Library-matched metabolites in Staphylococcus aureus D592 cultures grown in CA-MHB

Liquid cultures of Staphylococcus aureus strain D592 were grown in cation-adjusted Mueller-Hinton broth, a rich medium standard for antibiotic susceptibility testing, and sampled at several times during growth. The extracts were analysed by untargeted LC-MS/MS in positive mode, and compounds were named by matching fragment spectra to reference libraries, so only a small part of the metabolome is covered.

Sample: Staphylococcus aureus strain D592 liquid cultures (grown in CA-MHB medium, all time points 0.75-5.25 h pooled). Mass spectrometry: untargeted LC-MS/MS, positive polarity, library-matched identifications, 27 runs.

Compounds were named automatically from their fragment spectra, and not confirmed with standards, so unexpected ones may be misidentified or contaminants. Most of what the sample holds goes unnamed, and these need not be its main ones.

{"molecule": "C10:0 N-Acyl arginine", "runs found in": "26/27"}
{"molecule": "cyclo(Tyr-Pro)", "runs found in": "18/27"}
{"molecule": "C10:0 N-Acyl tyrosine", "runs found in": "5/27"}
{"molecule": "Phe-C10:0", "runs found in": "4/27"}

Most of the named compounds are N-acyl amino acids carrying medium-chain (C10) fatty acyl groups, alongside the cyclic dipeptide cyclo(Tyr-Pro), a diketopiperazine made by many bacteria. Because the medium contains protein hydrolysates, some of these compounds may also come from the broth rather than from the bacteria.